Acylcarnitines in quadriceps muscle of wild-type mice on a high-fat diet

Quadriceps muscle was taken from wild-type mice fed a high-fat diet for three weeks and fasted for five hours, then snap-frozen. Free carnitine and its acyl esters were measured with a targeted LC-MS/MS panel. Acylcarnitines are formed when fatty acids and other acyl groups are shuttled into mitochondria for oxidation, so their pattern reflects how fuel is being handled in the tissue. These animals are the wild-type controls of a study of mice lacking CD47, a cell-surface protein.

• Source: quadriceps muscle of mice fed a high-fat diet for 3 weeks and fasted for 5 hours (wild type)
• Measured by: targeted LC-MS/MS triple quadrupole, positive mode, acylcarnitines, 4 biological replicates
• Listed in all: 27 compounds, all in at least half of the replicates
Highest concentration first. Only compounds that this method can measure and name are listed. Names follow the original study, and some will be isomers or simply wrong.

CAR 2:0; Carnitine; CAR 18:1; CAR 16:0; CAR 4:0; CAR 18:2; CAR 14:0; CAR 16:1; CAR 3:0; CAR 18:2;OH; CAR 18:0; CAR 20:2.
CAR 14:1; CAR 16:0;OH; CAR 5:0; CAR 12:0; CAR 8:0; CAR 5:0-DC; CAR 14:0;OH; CAR 20:4; CAR 10:0; CAR 12:0;OH; CAR 14:2; CAR 18:3.
CAR 10:1; CAR 12:1; CAR 8:1.

Acetylcarnitine and free carnitine make up most of the measured pool, as expected for skeletal muscle, where acetylcarnitine buffers excess acetyl-CoA. Among the long-chain species, oleoyl (18:1) and palmitoyl (16:0) carnitine lead, in line with the fatty acids most common in a high-fat diet.